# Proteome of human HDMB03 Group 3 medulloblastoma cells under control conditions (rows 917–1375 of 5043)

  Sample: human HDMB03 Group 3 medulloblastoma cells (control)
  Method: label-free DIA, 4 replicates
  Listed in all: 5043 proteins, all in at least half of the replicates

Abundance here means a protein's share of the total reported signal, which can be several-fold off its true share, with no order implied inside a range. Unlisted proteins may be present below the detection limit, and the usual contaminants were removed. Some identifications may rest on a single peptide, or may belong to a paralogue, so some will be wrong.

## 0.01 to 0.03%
Gene,Accession
AARS1,P49588
AASS,Q9UDR5
ACAA2,P42765
ACADSB,P45954
ACAT2,Q9BWD1
ACO1,P21399
ACTL6A,O96019
ACTR1A,P61163
ACTR3,P61158
ADD1,P35611
ADISSP,Q9GZN8
ADSL,P30566
AFG3L2,Q9Y4W6
AGK,Q53H12
AIFM1,O95831
ALDH1B1,P30837
ALDH3A2,P51648
ALDH9A1,P49189
ANAPC7,Q9UJX3
ANKRD17,O75179
ANXA5,P08758
ANXA6,P08133
AP1B1,Q10567
APLF,Q8IW19
ARCN1,P48444
ARGLU1,Q9NWB6
ARL2,P36404
ARL3,P36405
ARPC1A,Q92747
ARPC2,O15144
ARPC3,O15145
ASNS,P08243
ASPH,Q12797
ATP13A1,Q9HD20
ATP2B1,P20020
ATXN2L,Q8WWM7
BAX,Q07812
BLVRA,P53004
BTF3L4,Q96K17
BZW1,Q7L1Q6
C11orf98,E9PRG8
C20orf141,Q9NUB4
CALD1,Q05682
CARHSP1,Q9Y2V2
CBR1,P16152
CBS,P35520
CCDC134,Q9H6E4
CD81,P60033
CDC5L,Q99459
CDK6,Q00534
CEBPZ,Q03701
CELF2,O95319
CEPT1,Q9Y6K0
CFL2,Q9Y281
CHAMP1,Q96JM3
CHD7,Q9P2D1
CHORDC1,Q9UHD1
CIAPIN1,Q6FI81
CKAP5,Q14008
CLNS1A,P54105
CLUH,O75153
CMBL,Q96DG6
CMSS1,Q9BQ75
CNN3,Q15417
CNTN1,Q12860
COA6,Q5JTJ3
COMT,P21964
COPA,P53621
COX6B1,P14854
CSDE1,O75534
CSNK2A1,P68400
CSTF2,P33240
CTNNBL1,Q8WYA6
CTPS1,P17812
CTTN,Q14247
CUEDC2,Q9H467
CYC1,P08574
CYP1B1,Q16678
CYP51A1,Q16850
DAD1,P61803
DBI,P07108
DCK,P27707
DDX20,Q9UHI6
DDX23,Q9BUQ8
DDX42,Q86XP3
DDX50,Q9BQ39
DDX56,Q9NY93
DENR,O43583
DFFA,O00273
DHX37,Q8IY37
DLAT,P10515
DNAAF5,Q86Y56
DNAJA1,P31689
DNAJA3,Q96EY1
DNPH1,O43598
DPM1,O60762
DPYSL2,Q16555
DYNC1H1,Q14204
EEF1A2,Q05639
EIF1,P41567
EIF2A,Q9BY44
EIF2B3,Q9NR50
EIF3D,O15371
EIF3L,Q9Y262
EIF3M,Q7L2H7
EIF4G2,P78344
EIF5,P55010
ELOB,Q15370
EML4,Q9HC35
ENSA,O43768
ENY2,Q9NPA8
EPB41L3,Q9Y2J2
ERLIN1,O75477
ERLIN2,O94905
ERP44,Q9BS26
EXOSC4,Q9NPD3
EXOSC6,Q5RKV6
EXOSC7,Q15024
FHL1,Q13642
FIS1,Q9Y3D6
FKBP11,Q9NYL4
FKBP5,Q13451
FN3KRP,Q9HA64
FNDC8,Q8TC99
FTSJ3,Q8IY81
G3BP2,Q9UN86
GALK1,P51570
GAP43,P17677
GAPVD1,Q14C86
GATAD2B,Q8WXI9
GATD3,P0DPI2
GDI1,P31150
GEMIN5,Q8TEQ6
GET3,O43681
GGH,Q92820
GLOD4,Q9HC38
GLRX5,Q86SX6
GLS,O94925
GNB1,P62873
GNG12,Q9UBI6
GOT1,P17174
GRB2,P62993
GRHPR,Q9UBQ7
GRSF1,Q12849
GRWD1,Q9BQ67
GSN,P06396
GSS,P48637
GTF3C4,Q9UKN8
H1-0,P07305
H1-4/H1-3,P10412
HARS1,P12081
HAT1,O14929
HDHD2,Q9H0R4
HEXB,P07686
HGS,O14964
HIBADH,P31937
HK2,P52789
HNRNPUL1,Q9BUJ2
HRAS,P01112
HSPA4L,O95757
HUWE1,Q7Z6Z7
HYOU1,Q9Y4L1
IARS2,Q9NSE4
IDE,P14735
IGF2BP2,Q9Y6M1
IMPDH1,P20839
INCENP,Q9NQS7
IPO4,Q8TEX9
IRF2BP2,Q7Z5L9
ITGAE,P38570
ITPA,Q9BY32
JPT2,Q9H910
KDM1A,O60341
KIF5B,P33176
KIFC1,Q9BW19
KPNA6,O60684
KRR1,Q13601
LARP1,Q6PKG0
LETM1,O95202
LIN7C,Q9NUP9
LPCAT1,Q8NF37
LUC7L3,O95232
MAP1LC3B2/MAP1LC3B,A6NCE7
MAT2B,Q9NZL9
MDC1,Q14676
METAP1,P53582
METAP2,P50579
MIX23,Q4VC31
MLEC,Q14165
MOB1B/MOB1A,Q7L9L4
MORF4L2,Q15014
MRPL16,Q9NX20
MRPL17,Q9NRX2
MRPL24,Q96A35
MRPL37,Q9BZE1
MRPL38,Q96DV4
MRPL39,Q9NYK5
MRPL4,Q9BYD3
MRPL40,Q9NQ50
MRPL45,Q9BRJ2
MRPS17,Q9Y2R5
MRPS22,P82650
MRPS23,Q9Y3D9
MRPS30,Q9NP92
MSH2,P43246
MSH6,P52701
MTA1,Q13330
MYDGF,Q969H8
MYEF2,Q9P2K5
MYH10,P35580
MYL12B/MYL12A,O14950
NAMPT,P43490
NCBP2,P52298
NDUFA10,O95299
NDUFA5,Q16718
NDUFA8,P51970
NDUFA9,Q16795
NDUFAB1,O14561
NDUFB4,O95168
NDUFC2,O95298
NDUFS2,O75306
NDUFS3,O75489
NDUFS7,O75251
NDUFV1,P49821
NENF,Q9UMX5
NGDN,Q8NEJ9
NHERF1,O14745
NIPSNAP1,Q9BPW8
NMT1,P30419
NOC2L,Q9Y3T9
NOL6,Q9H6R4
NOL7,Q9UMY1
NOMO1,Q15155
NOP14,P78316
NOP16,Q9Y3C1
NOP2,P46087
NSDHL,Q15738
NSF,P46459
NSUN2,Q08J23
NUCB1,Q02818
NUP155,O75694
NUP205,Q92621
NUP85,Q9BW27
NUP88,Q99567
OCIAD2,Q56VL3
ORC4,O43929
OTUB1,Q96FW1
PAK2,Q13177
PBK,Q96KB5
PC,P11498
PCLAF,Q15004
PDCD11,Q14690
PDCD6IP,Q8WUM4
PFAS,O15067
PFDN4,Q9NQP4
PIEZO1,Q92508
PIN1,Q13526
PLAA,Q9Y263
PM20D2,Q8IYS1
PMPCA,Q10713
PMPCB,O75439
PNO1,Q9NRX1
POLDIP3,Q9BY77
POLR1C,O15160
POLR1D,P0DPB6
POLR1E,Q9GZS1
POLR2E,P19388
POLR2F,P61218
PPA2,Q9H2U2
PPAN,Q9NQ55
PPIE,Q9UNP9
PPIF,P30405
PPIL1,Q9Y3C6
PPP2CA,P67775
PPP2CB,P62714
PPP4C,P60510
PQBP1,O60828
PREP,P48147
PRKAR2A,P13861
PRMT5,O14744
PRPF40A,O75400
PRPF6,O94906
PRXL2A,Q9BRX8
PSMA5,P28066
PSMB4,P28070
PSMD1,Q99460
PSMD12,O00232
PSMD14,O00487
PSMD2,Q13200
PSMD3,O43242
PSMD4,P55036
PSMD7,P51665
PSMD8,P48556
PSME1,Q06323
PSME3,P61289
PTBP2,Q9UKA9
PTGES2,Q9H7Z7
PTRH2,Q9Y3E5
PUM3,Q15397
PUS1,Q9Y606
PUS7,Q96PZ0
PWP2,Q15269
PYGB,P11216
PYM1,Q9BRP8
QARS1,P47897
QKI,Q96PU8
RAB21,Q9UL25
RABEPK,Q7Z6M1
RAD21,O60216
RALA,P11233
RANBP2,P49792
RANGAP1,P46060
RBBP5,Q15291
RBM12,Q9NTZ6
RBM15,Q96T37
RBM17,Q96I25
RBM25,P49756
RBM27,Q9P2N5
RBM28,Q9NW13
RCL1,Q9Y2P8
RFC2,P35250
RFC4,P35249
RNASEH2A,O75792
RNH1,P13489
RNPS1,Q15287
RPA3,P35244
RPE,Q96AT9
RPF2,Q9H7B2
RPL22L1,Q6P5R6
RPL7L1,Q6DKI1
RPRD1A,Q96P16
RPRD1B,Q9NQG5
RPS27L,Q71UM5
RRP1,P56182
RTCB,Q9Y3I0
RTRAF,Q9Y224
SACM1L,Q9NTJ5
SAE1,Q9UBE0
SARS1,P49591
SART1,O43290
SBDS,Q9Y3A5
SCAMP3,O14828
SCARB2,Q14108
SCCPDH,Q8NBX0
SDHA,P31040
SEC13,P55735
SEC22B,O75396
SEC63,Q9UGP8
SERF2,P84101
SF3B4,Q15427
SFXN3,Q9BWM7
SH3BGRL3,Q9H299
SHTN1,A0MZ66
SLC1A5,Q15758
SLC25A12,O75746
SLC25A13,Q9UJS0
SMARCA2,P51531
SMARCB1,Q12824
SMC4,Q9NTJ3
SNRPA,P09012
SNRPE,P62304
SNW1,Q13573
SPTBN1,Q01082
SREK1,Q8WXA9
SRP68,Q9UHB9
SRRM1,Q8IYB3
STRBP,Q96SI9
STT3A,P46977
SUCLG1,P53597
SUGT1,Q9Y2Z0
SURF4,O15260
TAOK1,Q7L7X3
TBCD,Q9BTW9
TBL3,Q12788
TCEA1,P23193
TCOF1,Q13428
TECR,Q9NZ01
TFG,Q92734
TLN1,Q9Y490
TMX1,Q9H3N1
TMX2,Q9Y320
TOMM70,O94826
TOP2B,Q02880
TPM4,P67936
TPR,P12270
TPT1,P13693
TRAM1,Q15629
TRMT10C,Q7L0Y3
TRMT5,Q32P41
TSFM,P43897
TUBB6,Q9BUF5
TUBG1,P23258
TXNRD1,Q16881
UBAP2L,Q14157
UBE2E2,Q96LR5
UBE2M,P61081
UBE2T,Q9NPD8
UBE2V1,Q13404
UBXN4,Q92575
UCHL5,Q9Y5K5
UGGT1,Q9NYU2
UQCRC2,P22695
UQCRFS1,P47985
USP10,Q14694
USP39,Q53GS9
UTP14A,Q9BVJ6
UTP18,Q9Y5J1
UTP4,Q969X6
VDAC3,Q9Y277
VKORC1,Q9BQB6
VMA21,Q3ZAQ7
VPS26A,O75436
VPS35,Q96QK1
WDHD1,O75717
WDR12,Q9GZL7
WDR36,Q8NI36
WDR43,Q15061
WDR77,Q9BQA1
WDR82,Q6UXN9
XPNPEP3,Q9NQH7
XPO1,O14980
YTHDC1,Q96MU7
YTHDC2,Q9H6S0
ZC3H11A,O75152
ZNF326,Q5BKZ1
ZRANB2,O95218

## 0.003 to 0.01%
Symbol,Accession
ABHD14B,Q96IU4
ACADM,P11310
ACY1,Q03154
CCAR1,Q8IX12
CLPP,Q16740
COPB2,P35606
CUL1,Q13616
DAP3,P51398
DNAJC9,Q8WXX5
DNM1L,O00429
EMD,P50402
EXOSC1,Q9Y3B2
HDGFL3,Q9Y3E1
HELLS,Q9NRZ9
HMGA2,P52926
KPNA4,O00629
MSI2,Q96DH6
MT-ATP8,P03928
NAPA,P54920
RACGAP1,Q9H0H5
RCN2,Q14257
RHEB,Q15382
RO60,P10155
SMU1,Q2TAY7
SNRNP40,Q96DI7
SRPK1,Q96SB4
STOM,P27105
TBCB,Q99426
TBRG4,Q969Z0
TIMM8A,O60220
WDR3,Q9UNX4
YTHDF2,Q9Y5A9
ZKSCAN8,Q15776